# Metabolites in human monocyte-derived macrophages after 24 h of IFN-gamma plus LPS (M1) versus unpolarized M0

Human blood CD14+ monocytes were matured into macrophages with M-CSF and then polarized to the classical pro-inflammatory M1 state with interferon-gamma and bacterial lipopolysaccharide for 24 hours. They were compared with M0 macrophages that received M-CSF alone for the same period. Cell extracts were analysed by untargeted reversed-phase LC-MS in positive ion mode.

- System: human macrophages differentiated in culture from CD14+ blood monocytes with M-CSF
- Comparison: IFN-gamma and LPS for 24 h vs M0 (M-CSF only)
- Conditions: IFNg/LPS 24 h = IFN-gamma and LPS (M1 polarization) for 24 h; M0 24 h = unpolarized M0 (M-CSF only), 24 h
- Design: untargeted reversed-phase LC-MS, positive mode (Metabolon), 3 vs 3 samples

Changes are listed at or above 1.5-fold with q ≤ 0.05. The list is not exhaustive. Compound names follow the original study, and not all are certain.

Of 468 compounds compared, 5 were higher and 1 lower in “IFNg/LPS 24 h” than in “M0 24 h”.

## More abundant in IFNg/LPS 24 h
Itaconic acid: 110-fold, 3/3 agree; Quinolinic acid: 27-fold, 3/3 agree; Kynurenine: 21-fold, 3/3 agree; 1-Methylnicotinamide: 8.2-fold, 3/3 agree; Glycerophosphoinositol (tentative): 4.4-fold, 3/3 agree.

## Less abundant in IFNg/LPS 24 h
Tryptophan: 26-fold, 3/3 agree.

Itaconic acid, made by the LPS-induced enzyme ACOD1, shows the largest increase. Tryptophan falls sharply while kynurenine and quinolinic acid rise, consistent with interferon-gamma induction of IDO1 and flux down the kynurenine pathway toward NAD+ synthesis.